**PE P-18:1_22:1**

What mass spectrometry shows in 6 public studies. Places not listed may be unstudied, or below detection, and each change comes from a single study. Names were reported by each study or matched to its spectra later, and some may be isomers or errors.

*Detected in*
- brain (Mus musculus); 2 studies
- superior frontal grey matter (Homo sapiens); 1 study
- superior frontal white matter (Homo sapiens); 1 study
- superior parietal grey matter (Homo sapiens); 1 study
- superior parietal white matter (Homo sapiens); 1 study
- MCF-7 cells (Homo sapiens); 1 study
- A549 cells (Homo sapiens); 1 study
- eye (Mus musculus); 1 study
- bone marrow-derived macrophages (Mus musculus); 1 study
- liver (Mus musculus); 1 study

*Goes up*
- bone marrow-derived macrophages from male C57BL/6J mice; TLR2 ligand (48 h) vs untreated: 1.6-fold (n=4)
- bone marrow-derived macrophages from male C57BL/6J mice; TLR9 ligand (48 h) vs untreated: 1.5-fold (n=4)
- bone marrow-derived macrophages differentiated in culture from C57BL/6J mice; TLR2 ligand (48 h) vs untreated: 1.6-fold (n=4)

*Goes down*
- bone marrow-derived macrophages from male C57BL/6J mice; acetylated LDL preload vs untreated: 2.8-fold (n=4)
- bone marrow-derived macrophages from C57BL/6J mice, wild-type; TLR4 ligand plus interferon-gamma vs untreated: 1.6-fold (n=4)
- bone marrow-derived macrophages from C57BL/6J mice, IFNAR knockout; TLR4 ligand plus interferon-gamma vs untreated, in IFNAR knockout cells: 2.9-fold (n=4)